**Bacteroides thetaiotaomicron hisG ATP phosphoribosyltransferase**

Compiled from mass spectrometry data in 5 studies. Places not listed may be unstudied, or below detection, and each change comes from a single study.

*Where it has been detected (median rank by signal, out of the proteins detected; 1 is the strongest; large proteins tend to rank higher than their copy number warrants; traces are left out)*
cultured cells (Bacteroides thetaiotaomicron with Agathobacter rectalis): rank 460 of 2000 (1 study)
cultured cells: rank 670 of 1900 (4 studies, 460 to 920)

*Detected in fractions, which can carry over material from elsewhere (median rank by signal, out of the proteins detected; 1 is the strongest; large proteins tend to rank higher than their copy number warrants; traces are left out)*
cultured cells, membranes: rank 270 of 3200 (1 study)

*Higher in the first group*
egg-white protein vs glucose as sole carbon source [Bacteroides thetaiotaomicron VPI-5482 cultures in minimal medium]: 1.9× (n=3)
soy protein vs glucose as sole carbon source [Bacteroides thetaiotaomicron VPI-5482 cultures in minimal medium]: 2.1× (n=3)
yeast protein vs glucose as sole carbon source [Bacteroides thetaiotaomicron VPI-5482 cultures in minimal medium]: 3× (n=3)